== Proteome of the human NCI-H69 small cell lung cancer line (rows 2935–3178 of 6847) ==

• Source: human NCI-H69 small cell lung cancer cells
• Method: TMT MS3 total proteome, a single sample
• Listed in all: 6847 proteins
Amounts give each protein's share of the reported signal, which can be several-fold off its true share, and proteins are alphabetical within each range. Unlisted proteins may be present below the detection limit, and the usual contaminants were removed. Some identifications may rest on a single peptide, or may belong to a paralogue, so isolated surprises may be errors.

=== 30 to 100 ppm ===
• ABCC1, Multidrug resistance-associated protein 1 [P33527]
• ABR, Active breakpoint cluster region-related protein [Q12979]
• ACAD10, Acyl-CoA dehydrogenase family member 10 [Q6JQN1]
• ACP2, Lysosomal acid phosphatase [P11117]
• ADRM1, Proteasomal ubiquitin receptor ADRM1 [Q16186]
• AFF4, AF4/FMR2 family member 4 [Q9UHB7]
• AKT1, RAC-alpha serine/threonine-protein kinase [P31749]
• ALDH3A2, Aldehyde dehydrogenase family 3 member A2 [P51648]
• ALG1, Chitobiosyldiphosphodolichol beta-mannosyltransferase [Q9BT22]
• AP3M2, AP-3 complex subunit mu-2 [P53677]
• APOOL, MICOS complex subunit MIC27 [Q6UXV4]
• ARHGAP32, Rho GTPase-activating protein 32 [A7KAX9]
• ARID4B, AT-rich interactive domain-containing protein 4B [Q4LE39]
• ATL1, Atlastin-1 [Q8WXF7]
• ATP2C1, Calcium-transporting ATPase type 2C member 1 [P98194]
• ATP6V0C, V-type proton ATPase 16 kDa proteolipid subunit c [P27449]
• ATP6V1H, V-type proton ATPase subunit H [Q9UI12]
• ATXN3, Ataxin-3 [P54252]
• BRK1, Protein BRICK1 [Q8WUW1]
• BTF3L4, Transcription factor BTF3 homolog 4 [Q96K17]
• C19orf47, Uncharacterized protein C19orf47 [Q8N9M1]
• C4A, Complement C4-A [P0C0L4]
• C9orf40, Uncharacterized protein C9orf40 [Q8IXQ3]
• CAMK4, Calcium/calmodulin-dependent protein kinase type IV [Q16566]
• CASZ1, Zinc finger protein castor homolog 1 [Q86V15]
• CCDC59, Thyroid transcription factor 1-associated protein 26 [Q9P031]
• CCZ1B, Vacuolar fusion protein CCZ1 homolog B [P86790]
• CDC45, Cell division control protein 45 homolog [O75419]
• CDC73, Parafibromin [Q6P1J9]
• CDR2, Cerebellar degeneration-related protein 2 [Q01850]
• CDS2, Phosphatidate cytidylyltransferase 2 [O95674]
• CENPI, Centromere protein I [Q92674]
• CFAP20, Cilia- and flagella-associated protein 20 [Q9Y6A4]
• CHCHD2, Coiled-coil-helix-coiled-coil-helix domain-containing protein 2 [Q9Y6H1]
• CHD8, Chromodomain-helicase-DNA-binding protein 8 [Q9HCK8]
• CHRAC1, Chromatin accessibility complex protein 1 [Q9NRG0]
• CKM, Creatine kinase M-type [P06732]
• CLP1, Polyribonucleotide 5'-hydroxyl-kinase Clp1 [Q92989]
• COX6C, Cytochrome c oxidase subunit 6C [P09669]
• CPNE4, Copine-4 [Q96A23]
• CREB1, Cyclic AMP-responsive element-binding protein 1 [P16220]
• CRELD1, Protein disulfide isomerase CRELD1 [Q96HD1]
• CSNK1E, Casein kinase I isoform epsilon [P49674]
• CSTF2T, Cleavage stimulation factor subunit 2 tau variant [Q9H0L4]
• CTDP1, RNA polymerase II subunit A C-terminal domain phosphatase [Q9Y5B0]
• CTDSPL2, CTD small phosphatase-like protein 2 [Q05D32]
• CWC15, Spliceosome-associated protein CWC15 homolog [Q9P013]
• CWC27, Spliceosome-associated protein CWC27 homolog [Q6UX04]
• DCLK2, Serine/threonine-protein kinase DCLK2 [Q8N568]
• DDX20, Probable ATP-dependent RNA helicase DDX20 [Q9UHI6]
• DHX33, ATP-dependent RNA helicase DHX33 [Q9H6R0]
• DPH6, Diphthine--ammonia ligase [Q7L8W6]
• DSN1, Kinetochore-associated protein DSN1 homolog [Q9H410]
• EDC3, Enhancer of mRNA-decapping protein 3 [Q96F86]
• EGFL6, Epidermal growth factor-like protein 6 [Q8IUX8]
• EHBP1, EH domain-binding protein 1 [Q8NDI1]
• EMC1, ER membrane protein complex subunit 1 [Q8N766]
• EMC7, Endoplasmic reticulum membrane protein complex subunit 7 [Q9NPA0]
• ENSA, Alpha-endosulfine [O43768]
• EPHA7, Ephrin type-A receptor 7 [Q15375]
• ERLIN1, Erlin-1 [O75477]
• ETFDH, Electron transfer flavoprotein-ubiquinone oxidoreductase, mitochondrial [Q16134]
• ETHE1, Persulfide dioxygenase ETHE1, mitochondrial [O95571]
• EXOC2, Exocyst complex component 2 [Q96KP1]
• EXOSC2, Exosome complex component RRP4 [Q13868]
• EXT2, Exostosin-2 [Q93063]
• EZH1, Histone-lysine N-methyltransferase EZH1 [Q92800]
• FARP1, FERM, ARHGEF and pleckstrin domain-containing protein 1 [Q9Y4F1]
• FBXL12, F-box/LRR-repeat protein 12 [Q9NXK8]
• FLVCR1, Choline/ethanolamine transporter FLVCR1 [Q9Y5Y0]
• FTO, Alpha-ketoglutarate-dependent dioxygenase FTO [Q9C0B1]
• FXN, Frataxin, mitochondrial [Q16595]
• GALK1, Galactokinase [P51570]
• GCA, Grancalcin [P28676]
• GCH1, GTP cyclohydrolase 1 [P30793]
• GCLM, Glutamate--cysteine ligase regulatory subunit [P48507]
• GGA2, ADP-ribosylation factor-binding protein GGA2 [Q9UJY4]
• GGPS1, Geranylgeranyl pyrophosphate synthase [O95749]
• GHDC, GH3 domain-containing protein [Q8N2G8]
• GINS1, DNA replication complex GINS protein PSF1 [Q14691]
• GPX7, Glutathione peroxidase 7 [Q96SL4]
• GRN, Progranulin [P28799]
• GTF2H1, General transcription factor IIH subunit 1 [P32780]
• HSD11B2, 11-beta-hydroxysteroid dehydrogenase type 2 [P80365]
• HTT, Huntingtin [P42858]
• IGFBP5, Insulin-like growth factor-binding protein 5 [P24593]
• INCENP, Inner centromere protein [Q9NQS7]
• INPP5K, Inositol polyphosphate 5-phosphatase K [Q9BT40]
• IREB2, Iron-responsive element-binding protein 2 [P48200]
• ISCU, Iron-sulfur cluster assembly enzyme ISCU [Q9H1K1]
• KATNA1, Katanin p60 ATPase-containing subunit A1 [O75449]
• KCTD15, BTB/POZ domain-containing protein KCTD15 [Q96SI1]
• KIAA1143, Uncharacterized protein KIAA1143 [Q96AT1]
• KIT, Mast/stem cell growth factor receptor Kit [P10721]
• KLHL41, Kelch-like protein 41 [O60662]
• LAGE3, EKC/KEOPS complex subunit LAGE3 [Q14657]
• LDB1, LIM domain-binding protein 1 [Q86U70]
• LIMS1, LIM and senescent cell antigen-like-containing domain protein 1 [P48059]
• LSG1, Large subunit GTPase 1 homolog [Q9H089]
• LYRM7, Complex III assembly factor LYRM7 [Q5U5X0]
• LZTS2, Leucine zipper putative tumor suppressor 2 [Q9BRK4]
• MAGT1, Dolichyl-diphosphooligosaccharide--protein glycosyltransferase subunit MAGT1 [Q9H0U3]
• MAK16, Protein MAK16 homolog [Q9BXY0]
• MED4, Mediator of RNA polymerase II transcription subunit 4 [Q9NPJ6]
• METTL1, tRNA (guanine-N(7)-)-methyltransferase [Q9UBP6]
• METTL14, N(6)-adenosine-methyltransferase non-catalytic subunit METTL14 [Q9HCE5]
• METTL3, N(6)-adenosine-methyltransferase catalytic subunit METTL3 [Q86U44]
• MFAP1, Microfibrillar-associated protein 1 [P55081]
• MIB1, E3 ubiquitin-protein ligase MIB1 [Q86YT6]
• MIS18A, Protein Mis18-alpha [Q9NYP9]
• MPRIP, Myosin phosphatase Rho-interacting protein [Q6WCQ1]
• MRPL17, Large ribosomal subunit protein bL17m [Q9NRX2]
• MRPL53, Large ribosomal subunit protein mL53 [Q96EL3]
• MRPS6, Small ribosomal subunit protein bS6m [P82932]
• MT-ATP6, ATP synthase F(0) complex subunit a [P00846]
• MTCH1, Mitochondrial carrier homolog 1 [Q9NZJ7]
• MVB12A, Multivesicular body subunit 12A [Q96EY5]
• MVD, Diphosphomevalonate decarboxylase [P53602]
• MYCBP, c-Myc-binding protein [Q99417]
• NARF, Nuclear prelamin A recognition factor [Q9UHQ1]
• NDE1, Nuclear distribution protein nudE homolog 1 [Q9NXR1]
• NDUFB7, NADH dehydrogenase [ubiquinone] 1 beta subcomplex subunit 7 [P17568]
• NDUFS5, NADH dehydrogenase [ubiquinone] iron-sulfur protein 5 [O43920]
• NELFA, Negative elongation factor A [Q9H3P2]
• NFIA, Nuclear factor 1 A-type [Q12857]
• NFS1, Cysteine desulfurase [Q9Y697]
• NMT2, Glycylpeptide N-tetradecanoyltransferase 2 [O60551]
• NOA1, Nitric oxide-associated protein 1 [Q8NC60]
• NOCT, Nocturnin [Q9UK39]
• NR2F1, COUP transcription factor 1 [P10589]
• NSUN5, 28S rRNA (cytosine-C(5))-methyltransferase [Q96P11]
• NT5DC1, 5'-nucleotidase domain-containing protein 1 [Q5TFE4]
• NTHL1, Endonuclease III-like protein 1 [P78549]
• NTMT1, N-terminal Xaa-Pro-Lys N-methyltransferase 1 [Q9BV86]
• NUB1, NEDD8 ultimate buster 1 [Q9Y5A7]
• NUBP2, Cytosolic Fe-S cluster assembly factor NUBP2 [Q9Y5Y2]
• NUDT1, Oxidized purine nucleoside triphosphate hydrolase [P36639]
• OAS3, 2'-5'-oligoadenylate synthase 3 [Q9Y6K5]
• OCRL, Inositol polyphosphate 5-phosphatase OCRL [Q01968]
• PACC1, Proton-activated chloride channel [Q9H813]
• PANX1, Pannexin-1 [Q96RD7]
• PAXIP1, PAX-interacting protein 1 [Q6ZW49]
• PCYT2, Ethanolamine-phosphate cytidylyltransferase [Q99447]
• PELP1, Proline-, glutamic acid- and leucine-rich protein 1 [Q8IZL8]
• PEX19, Peroxisomal biogenesis factor 19 [P40855]
• PGRMC1, Membrane-associated progesterone receptor component 1 [O00264]
• PHKB, Phosphorylase b kinase regulatory subunit beta [Q93100]
• PI4KA, Phosphatidylinositol 4-kinase alpha [P42356]
• PI4KB, Phosphatidylinositol 4-kinase beta [Q9UBF8]
• PIGT, GPI-anchor transamidase component PIGT [Q969N2]
• PKLR, Pyruvate kinase PKLR [P30613]
• PLEKHA7, Pleckstrin homology domain-containing family A member 7 [Q6IQ23]
• PLS1, Plastin-1 [Q14651]
• POGLUT1, Protein O-glucosyltransferase 1 [Q8NBL1]
• POLA2, DNA polymerase alpha subunit B [Q14181]
• POLD2, DNA polymerase delta subunit 2 [P49005]
• POLE, DNA polymerase epsilon catalytic subunit A [Q07864]
• POLR2D, DNA-directed RNA polymerase II subunit RPB4 [O15514]
• POLR2J, DNA-directed RNA polymerase II subunit RPB11-a [P52435]
• PPHLN1, Periphilin-1 [Q8NEY8]
• PPIL1, Peptidyl-prolyl cis-trans isomerase-like 1 [Q9Y3C6]
• PPIL3, Peptidyl-prolyl cis-trans isomerase-like 3 [Q9H2H8]
• PPOX, Protoporphyrinogen oxidase [P50336]
• PPP1CA, Serine/threonine-protein phosphatase PP1-alpha catalytic subunit [P62136]
• PPP1R8, Nuclear inhibitor of protein phosphatase 1 [Q12972]
• PPP1R9B, Neurabin-2 [Q96SB3]
• PPP4R3A, Serine/threonine-protein phosphatase 4 regulatory subunit 3A [Q6IN85]
• PRORP, Mitochondrial ribonuclease P catalytic subunit [O15091]
• PTGR3, Prostaglandin reductase 3 [Q8N4Q0]
• PURB, Transcriptional regulator protein Pur-beta [Q96QR8]
• PYM1, Partner of Y14 and mago [Q9BRP8]
• QRICH1, Transcriptional regulator QRICH1 [Q2TAL8]
• RAB5B, Ras-related protein Rab-5B [P61020]
• RBM42, RNA-binding protein 42 [Q9BTD8]
• RCL1, RNA 3'-terminal phosphate cyclase-like protein [Q9Y2P8]
• RER1, Protein RER1 [O15258]
• REV1, DNA repair protein REV1 [Q9UBZ9]
• REXO2, Oligoribonuclease, mitochondrial [Q9Y3B8]
• RING1, E3 ubiquitin-protein ligase RING1 [Q06587]
• RIPK1, Receptor-interacting serine/threonine-protein kinase 1 [Q13546]
• RMC1, Regulator of MON1-CCZ1 complex [Q96DM3]
• RNF114, E3 ubiquitin-protein ligase RNF114 [Q9Y508]
• RNF126, E3 ubiquitin-protein ligase RNF126 [Q9BV68]
• ROGDI, Protein rogdi homolog [Q9GZN7]
• RPL23, Large ribosomal subunit protein uL14 [P62829]
• RPP40, Ribonuclease P protein subunit p40 [O75818]
• RPRD2, Regulation of nuclear pre-mRNA domain-containing protein 2 [Q5VT52]
• SAP30BP, SAP30-binding protein [Q9UHR5]
• SAR1B, Small COPII coat GTPase SAR1B [Q9Y6B6]
• SATB1, DNA-binding protein SATB1 [Q01826]
• SDF4, 45 kDa calcium-binding protein [Q9BRK5]
• SERINC1, Serine incorporator 1 [Q9NRX5]
• SETDB1, Histone-lysine N-methyltransferase SETDB1 [Q15047]
• SLC25A17, Peroxisomal membrane protein PMP34 [O43808]
• SLC4A7, Sodium bicarbonate cotransporter 3 [Q9Y6M7]
• SMG7, Nonsense-mediated mRNA decay factor SMG7 [Q92540]
• SNF8, Vacuolar-sorting protein SNF8 [Q96H20]
• SNRPB2, U2 small nuclear ribonucleoprotein B'' [P08579]
• SNRPE, Small nuclear ribonucleoprotein E [P62304]
• SNX15, Sorting nexin-15 [Q9NRS6]
• SNX27, Sorting nexin-27 [Q96L92]
• SNX9, Sorting nexin-9 [Q9Y5X1]
• SP1, Transcription factor Sp1 [P08047]
• SRGAP1, SLIT-ROBO Rho GTPase-activating protein 1 [Q7Z6B7]
• SSR4, Translocon-associated protein subunit delta [P51571]
• STEEP1, STING ER exit protein [Q9H5V9]
• STMN4, Stathmin-4 [Q9H169]
• STRN, Striatin [O43815]
• SUCLA2, Succinate--CoA ligase [ADP-forming] subunit beta, mitochondrial [Q9P2R7]
• TASOR, Protein TASOR [Q9UK61]
• TBC1D22A, TBC1 domain family member 22A [Q8WUA7]
• TBPL1, TATA box-binding protein-like 1 [P62380]
• TCEAL3, Transcription elongation factor A protein-like 3 [Q969E4]
• TDRD3, Tudor domain-containing protein 3 [Q9H7E2]
• TFB2M, Dimethyladenosine transferase 2, mitochondrial [Q9H5Q4]
• TFIP11, Tuftelin-interacting protein 11 [Q9UBB9]
• TIMELESS, Protein timeless homolog [Q9UNS1]
• TM9SF2, Transmembrane 9 superfamily member 2 [Q99805]
• TMEM192, Transmembrane protein 192 [Q8IY95]
• TMEM214, Transmembrane protein 214 [Q6NUQ4]
• TMF1, TATA element modulatory factor [P82094]
• TOP3A, DNA topoisomerase 3-alpha [Q13472]
• TOR1AIP1, Torsin-1A-interacting protein 1 [Q5JTV8]
• TOR1AIP2, Torsin-1A-interacting protein 2 [Q8NFQ8]
• TTI2, TELO2-interacting protein 2 [Q6NXR4]
• TXNRD2, Thioredoxin reductase 2, mitochondrial [Q9NNW7]
• UBE2K, Ubiquitin-conjugating enzyme E2 K [P61086]
• UCHL5, Ubiquitin carboxyl-terminal hydrolase isozyme L5 [Q9Y5K5]
• UPF2, Regulator of nonsense transcripts 2 [Q9HAU5]
• UQCRQ, Cytochrome b-c1 complex subunit 8 [O14949]
• USF2, Upstream stimulatory factor 2 [Q15853]
• VAC14, Protein VAC14 homolog [Q08AM6]
• VASP, Vasodilator-stimulated phosphoprotein [P50552]
• VPS18, Vacuolar protein sorting-associated protein 18 homolog [Q9P253]
• WAC, WW domain-containing adapter protein with coiled-coil [Q9BTA9]
• WDFY1, WD repeat and FYVE domain-containing protein 1 [Q8IWB7]
• WDR17, WD repeat-containing protein 17 [Q8IZU2]
• WDR5, WD repeat-containing protein 5 [P61964]
• WRNIP1, ATPase WRNIP1 [Q96S55]
• XPC, DNA repair protein complementing XP-C cells [Q01831]
• XXYLT1, Xyloside xylosyltransferase 1 [Q8NBI6]
• YTHDF2, YTH domain-containing family protein 2 [Q9Y5A9]
• ZNF512B, Zinc finger protein 512B [Q96KM6]
• ZNF845, Zinc finger protein 845 [Q96IR2]